== Drosophila melanogaster Mob4 MOB kinase activator-like 4 ==

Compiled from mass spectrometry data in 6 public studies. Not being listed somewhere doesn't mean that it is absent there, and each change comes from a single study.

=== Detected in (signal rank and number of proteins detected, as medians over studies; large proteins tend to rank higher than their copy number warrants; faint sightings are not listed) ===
- testis; no. 1900 of 5700 (1 study)
- head; no. 2000 of 5300 (3 studies, 1400 to 3800)
- midgut; no. 1500 of 2400 (1 study)

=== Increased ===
- salm knockdown vs wild type [indirect flight muscles of adult Drosophila melanogaster]: 1.6× (n=2)